MAOA Amine oxidase [flavin-containing] A, Homo sapiens (entries 1 to 231 of 695)

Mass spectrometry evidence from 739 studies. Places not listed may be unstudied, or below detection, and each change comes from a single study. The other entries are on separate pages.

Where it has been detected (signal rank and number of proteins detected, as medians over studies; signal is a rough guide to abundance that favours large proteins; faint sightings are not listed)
- skin-derived mast cells | no. 35 of 4100 (1 study)
- HepaRG cells | no. 46 of 2200 (3 studies, 34 to 63)
- temporal artery | no. 66 of 4200 (1 study)
- prostate tumor xenograft | no. 44 of 1500 (1 study)
- LNCaP cells | no. 84 of 5000 (8 studies, middle half 55 to 170)
- placental villi | no. 78 of 3200 (1 study)
- placental villi (Homo sapiens with Zika virus) | no. 79 of 3200 (1 study)
- QH cells | no. 87 of 3500 (1 study)
- kidney tubules | no. 110 of 5000 (1 study)
- primary hepatocytes | no. 110 of 4900 (3 studies, 100 to 230)
- occipital artery | no. 100 of 4200 (1 study)
- colon goblet cells | no. 140 of 6800 (1 study)
- terminal ileum | no. 69 of 1500 (1 study)
- jejunal enterocytes | no. 150 of 6200 (1 study)
- ileum | no. 120 of 3500 (1 study)
- chorionic villi | no. 66 of 1100 (2 studies, 39 to 94)
- prostate tumor orthograft (Homo sapiens with Mus musculus) | no. 110 of 3000 (1 study)
- synovial membrane | no. 180 of 7000 (1 study)
- liver spheroids | no. 140 of 3700 (2 studies, 140 to 160)
- adipocytes | no. 150 of 3700 (2 studies, 58 to 240)
- ileal surface epithelium | no. 80 of 1100 (1 study)
- thoracic aorta | no. 200 of 6800 (1 study)
- pericytes | no. 210 of 6500 (1 study)
- interventricular septum | no. 200 of 5400 (1 study)
- thyroid gland | no. 170 of 4000 (3 studies, 170 to 190)
- metastatic pancreatic ductal adenocarcinoma tumor | no. 250 of 7000 (1 study)
- liver microtissues | no. 110 of 1300 (1 study)
- transplanted colon organoids | no. 210 of 4700 (1 study)
- pericytes (Homo sapiens with Human immunodeficiency virus 1 with Severe acute respiratory syndrome coronavirus 2) | no. 250 of 6500 (1 study)
- colon mucosa | no. 200 of 3700 (4 studies, 140 to 320)
- visceral adipose tissue | no. 150 of 2300 (3 studies, 98 to 320)
- bile duct | no. 220 of 4600 (1 study)
- subcutaneous adipose tissue | no. 190 of 3100 (4 studies, 58 to 260)
- hepatocytes | no. 200 of 3500 (7 studies, 100 to 330)
- LNCaP AI cells | no. 280 of 6700 (1 study)
- hepatocyte spheroids | no. 200 of 3200 (3 studies, 170 to 300)
- brown adipocytes | no. 190 of 3100 (1 study)
- jejunal mucosa | no. 280 of 6400 (1 study)
- liver | no. 240 of 4700 (21 studies, middle half 170 to 330)
- right atrial appendage | no. 230 of 3900 (1 study)
- intestine | no. 180 of 2400 (2 studies, 130 to 240)
- SW1463 cells | no. 360 of 8600 (1 study)
- patient-derived tumoroids | no. 330 of 6600 (1 study)
- left atrium | no. 300 of 5300 (1 study)
- kidney cortex | no. 280 of 4600 (2 studies, 230 to 340)
- small airway | no. 220 of 2600 (1 study)
- pericytes (Homo sapiens with Severe acute respiratory syndrome coronavirus 2) | no. 340 of 6500 (1 study)
- metastatic tumor | no. 200 of 2100 (1 study)
- pancreatic neuroendocrine neoplasm | no. 370 of 7000 (1 study)
- SCaBER cells | no. 330 of 5400 (1 study)
- honeycomb cyst airway | no. 270 of 3500 (1 study)
- organotypic epidermis | no. 370 of 6700 (1 study)
- rectal cancer | no. 290 of 4000 (1 study)
- alveolar type 2 epithelial cells | no. 230 of 2600 (1 study)
- left ventricle | no. 320 of 5000 (5 studies, 240 to 480)
- lung alveoli | no. 200 of 1700 (1 study)
- N/TERT-1 keratinocytes | no. 390 of 6900 (1 study)
- left ventricle myocardium | no. 250 of 2700 (2 studies, 180 to 320)
- HEK293 Flp-In cells | no. 440 of 8400 (1 study)
- placenta | no. 200 of 1600 (3 studies, 120 to 360)
- nasal epithelium ALI culture (Homo sapiens with Severe acute respiratory syndrome coronavirus 2) | no. 340 of 4300 (1 study)
- alveoli | no. 190 of 1400 (1 study)
- monocyte-derived mature dendritic cells (Homo sapiens with Human alphaherpesvirus 2) | no. 320 of 3900 (1 study)
- nasal epithelium ALI culture | no. 340 of 4300 (1 study)
- lung adenocarcinoma | no. 370 of 4800 (2 studies, 270 to 460)
- mature monocyte-derived dendritic cells (Homo sapiens with human herpesvirus 2) | no. 330 of 3800 (1 study)
- small intestine epithelium | no. 160 of 890 (1 study)
- ascending colon | no. 260 of 2300 (1 study)
- VCaP cells | no. 460 of 6300 (2 studies, 420 to 490)
- placenta barrier model | no. 490 of 7000 (1 study)
- kidney tubulointerstitium | no. 480 of 6800 (1 study)
- colorectal adenoma | no. 420 of 5200 (2 studies, 380 to 460)
- ovary | no. 350 of 3600 (2 studies, 190 to 520)
- heart left ventricle | no. 330 of 3100 (5 studies, 270 to 960)
- nasal mucosa | no. 380 of 4000 (1 study)
- epithelium overlying fibroblastic foci | no. 310 of 2500 (1 study)
- proximal tubular epithelial cells | no. 500 of 6400 (1 study)
- adrenal gland | no. 500 of 6300 (3 studies, 410 to 590)
- hippocampal graft (Homo sapiens with Mus musculus) | no. 560 of 7600 (1 study)
- liver metastasis | no. 540 of 7000 (1 study)
- right atrium | no. 470 of 5200 (2 studies, 290 to 650)
- colon | no. 430 of 4300 (9 studies, middle half 260 to 700)
- heart | no. 320 of 2400 (6 studies, 240 to 920)
- myospheres | no. 330 of 2500 (1 study)
- exocrine pancreas | no. 510 of 5800 (2 studies, 390 to 620)
- monocyte-derived dendritic cells | no. 310 of 2100 (1 study)
- cholangiocytes | no. 580 of 7500 (1 study)
- myocardium | no. 370 of 2800 (1 study)
- temporal cortex | no. 490 of 4800 (2 studies, 450 to 520)
- prostate cancer organoids | no. 590 of 7100 (1 study)
- kidney | no. 370 of 2700 (10 studies, middle half 230 to 400)
- mature monocyte-derived dendritic cells (Homo sapiens with human herpesvirus 1) | no. 430 of 3800 (1 study)
- left atrial appendage | no. 330 of 2200 (1 study)
- dentate gyrus | no. 510 of 4900 (1 study)
- craniopharyngioma | no. 440 of 3600 (1 study)
- breast | no. 570 of 5900 (3 studies, 160 to 1700)
- proximal colon | no. 290 of 1600 (1 study)
- monocyte-derived mature dendritic cells (Homo sapiens with Human alphaherpesvirus 1) | no. 470 of 3900 (1 study)
- decidua | no. 330 of 1900 (1 study)
- Huh7 cells (Homo sapiens with MERS coronavirus) | no. 630 of 6900 (1 study)
- HCCLM3 cells | no. 580 of 5800 (1 study)
- Mast97 cells | no. 720 of 8700 (1 study)
- iPSC-derived cortical neurons | no. 540 of 4600 (1 study)
- tumor pericytes | no. 600 of 5600 (1 study)
- fibroblastic foci | no. 420 of 2700 (1 study)
- monocyte-derived mature dendritic cells | no. 510 of 3900 (1 study)
- brainstem | no. 530 of 4000 (1 study)
- bronchial epithelial cells (Homo sapiens with Severe acute respiratory syndrome coronavirus 2) | no. 610 of 5400 (1 study)
- substantia nigra | no. 480 of 3200 (4 studies, 330 to 960)
- colon submucosa/wall | no. 460 of 3000 (1 study)
- skin tumor | no. 680 of 6500 (1 study)
- limbal epithelial stem cells | no. 550 of 4100 (1 study)
- lymph node | no. 390 of 2000 (1 study)
- mature monocyte-derived dendritic cells | no. 530 of 3800 (1 study)
- T-REx-293 cells | no. 830 of 8900 (1 study)
- pancreatic islets | no. 600 of 4700 (3 studies, 310 to 1500)
- bronchial epithelial cells (Homo sapiens with Severe acute respiratory syndrome-related coronavirus) | no. 650 of 5400 (1 study)
- distal colon | no. 360 of 1600 (1 study)
- skull bone marrow | no. 600 of 4300 (1 study)
- pancreas | no. 540 of 3600 (6 studies, 150 to 870)
- middle temporal gyrus | no. 530 of 3200 (1 study)
- urothelial cells (Homo sapiens with BK polyomavirus) | no. 810 of 7500 (1 study)
- duodenum | no. 340 of 1300 (2 studies, 260 to 420)
- CA1 region of hippocampus | no. 690 of 5300 (1 study)
- uterosacral ligament | no. 280 of 870 (1 study)
- cerebral cortex | no. 700 of 5500 (5 studies, 640 to 820)
- thyroid | no. 420 of 1900 (3 studies, 340 to 480)
- right ventricle myocardium | no. 490 of 2600 (1 study)
- NLF cells | no. 580 of 3600 (1 study)
- urothelial cells | no. 840 of 7500 (1 study)
- prostate | no. 490 of 2500 (4 studies, 460 to 770)
- sensorimotor cortex | no. 560 of 3200 (1 study)
- lung tumor | no. 680 of 4700 (5 studies, 510 to 860)
- aortic smooth muscle cells | no. 720 of 5300 (1 study)
- thrombus | no. 480 of 2300 (1 study)
- liver sinusoidal endothelial cells | no. 840 of 6800 (1 study)
- bronchial epithelial cells | no. 750 of 5500 (1 study)
- MCF10A cells | no. 790 of 6000 (8 studies, middle half 600 to 2000)
- Purkinje cells | no. 600 of 3400 (1 study)
- CuFi-5 cells | no. 630 of 3700 (1 study)
- muscle-tendon tissue | no. 570 of 3000 (1 study)
- air-liquid interface bronchial epithelial cultures (Homo sapiens with Rhinovirus C) | no. 460 of 1900 (1 study)
- prefrontal cortex | no. 750 of 5000 (2 studies, 680 to 820)
- lung | no. 590 of 3100 (11 studies, middle half 470 to 910)
- olfactory mucosa | no. 620 of 3300 (1 study)
- premotor cortex | no. 650 of 3700 (1 study)
- retina | no. 700 of 4100 (2 studies, 430 to 960)
- Huh7 cells (Homo sapiens with SARS coronavirus) | no. 890 of 6500 (1 study)
- valve interstitial cells | no. 980 of 7600 (1 study)
- MKN45 cells | no. 570 of 2400 (1 study)
- perirhinal cortex | no. 810 of 4900 (1 study)
- RT-112 cells | no. 600 of 2600 (2 studies, 310 to 890)
- skin organoid epidermis | no. 1000 of 7100 (1 study)
- vertebral bone | no. 230 of 360 (1 study)
- intracranial artery | no. 250 of 420 (1 study)
- glioblastoma | no. 990 of 6400 (3 studies, 420 to 4600)
- induced hepatocytes | no. 960 of 5900 (1 study)
- entorhinal cortex | no. 880 of 4800 (1 study)
- esophagus | no. 670 of 2800 (6 studies, 520 to 1100)
- 22Rv1 cells | no. 960 of 5600 (6 studies, 240 to 2200)
- urothelial tumoroids | no. 790 of 3800 (1 study)
- medulla oblongata | no. 700 of 2900 (1 study)
- mammary xenograft tumor (Homo sapiens with Mus musculus) | no. 1200 of 8100 (1 study)
- pancreatic ductal adenocarcinoma xenograft (Homo sapiens with Mus musculus) | no. 690 of 2800 (1 study)
- hippocampus | no. 840 of 4100 (4 studies, 620 to 1000)
- brain | no. 900 of 4700 (5 studies, 320 to 1200)
- lung fibroblasts on scaffold | no. 260 of 390 (1 study)
- pancreatic tumor epithelium | no. 750 of 3200 (1 study)
- colon organoids | no. 1000 of 5400 (2 studies, 970 to 1000)
- ovarian carcinoma | no. 910 of 4400 (1 study)
- pancreatic duct-like organoids | no. 990 of 5200 (2 studies, 940 to 1000)
- KCNR cells | no. 1300 of 8700 (1 study)
- white matter | no. 780 of 3100 (4 studies, 450 to 1300)
- olfactory bulb | no. 780 of 3000 (2 studies, 690 to 870)
- endothelial colony forming cells | no. 1300 of 8300 (1 study)
- femoral artery | no. 860 of 3600 (1 study)
- liver endothelial cells | no. 1300 of 8400 (1 study)
- intestinal organoid monolayers (Homo sapiens with microbial community) | no. 1200 of 6300 (1 study)
- keratinocytes | no. 920 of 4000 (5 studies, 660 to 2600)
- colorectal tumor | no. 940 of 4000 (5 studies, 690 to 2000)
- epidermal keratinocytes | no. 800 of 2900 (3 studies, 610 to 1200)
- lung airway cells | no. 570 of 1500 (1 study)
- tubulointerstitium | no. 540 of 1300 (1 study)
- cortical organoids | no. 1100 of 5500 (2 studies, 930 to 1300)
- sperm | no. 1100 of 5000 (3 studies, 820 to 2200)
- tear fluid | no. 910 of 3200 (2 studies, 600 to 1200)
- cultured breast cell line | no. 1300 of 6900 (1 study)
- prostate cancer cells | no. 1200 of 5500 (2 studies, 76 to 2300)
- HPAF-II cells | no. 1100 of 4900 (1 study)
- ABC-1 cells | no. 940 of 3300 (1 study)
- MEG-01 cells | no. 1400 of 7300 (2 studies, 540 to 2300)
- urinary bladder | no. 660 of 1600 (1 study)
- pancreatic stroma | no. 1200 of 5300 (1 study)
- frontal cortex | no. 1000 of 3700 (5 studies, 640 to 2900)
- mitral valve | no. 920 of 3000 (1 study)
- cardiac organoids | no. 1000 of 3700 (1 study)
- mature scar | no. 650 of 1400 (1 study)
- MAST109 cells | no. 1600 of 8700 (1 study)
- HaCaT cells | no. 1300 of 5800 (5 studies, 650 to 1900)
- epidermis | no. 840 of 2300 (3 studies, 470 to 890)
- D283 Med cells | no. 1700 of 9600 (1 study)
- breast tumor | no. 1200 of 4600 (5 studies, 230 to 2200)
- HepG2 cells | no. 1500 of 6700 (17 studies, middle half 1200 to 1800)
- cultured adipocytes | no. 1400 of 6000 (1 study)
- HepAD38 cells | no. 1200 of 4400 (1 study)
- urothelial tumor cells | no. 1100 of 3700 (1 study)
- HaCaT cells (Homo sapiens with Human alphaherpesvirus 1) | no. 1400 of 5800 (1 study)
- glioblastoma tumor | no. 1000 of 3100 (1 study)
- iPSC-derived retinal pigment epithelium | no. 1600 of 7600 (1 study)
- gastric cancer cell lines | no. 1600 of 7500 (1 study)
- pelvis bone marrow | no. 1400 of 5500 (1 study)
- medulloblastoma | no. 1700 of 8200 (1 study)
- glomerulus | no. 1000 of 2900 (2 studies, 840 to 1200)
- SU.86.86 cells | no. 1700 of 7900 (1 study)
- medulloblastoma tumor | no. 1700 of 8300 (1 study)
- type 1 skeletal muscle fibers | no. 830 of 1900 (1 study)
- skeletal muscle myotubes | no. 1100 of 3400 (2 studies, 600 to 1600)
- meninges | no. 1000 of 2800 (2 studies, 850 to 1200)
- Burkitt lymphoma tumor | no. 1300 of 4900 (1 study)
- kidney tubular epithelial cells | no. 1900 of 9200 (1 study)
- NCI-H660 cells | no. 1900 of 9500 (1 study)
- HT-29 cells | no. 1800 of 8000 (4 studies, 1200 to 3400)
- high-grade glioma | no. 1300 of 4600 (1 study)
- A431 cells | no. 1300 of 4400 (1 study)
- dermal lymphatic endothelial cells | no. 1400 of 4600 (1 study)
- esophageal epithelium | no. 1000 of 2500 (1 study)
- skin | no. 1200 of 3600 (8 studies, middle half 1000 to 1300)
- Hep3B2.1-7 cells | no. 1600 of 6600 (1 study)
- Flp-In T-REx 293 cells | no. 1800 of 8300 (1 study)
- intracellular in epithelial cells (Pseudomonas aeruginosa with Homo sapiens) | no. 1300 of 4200 (1 study)
- amygdala | no. 830 of 1700 (1 study)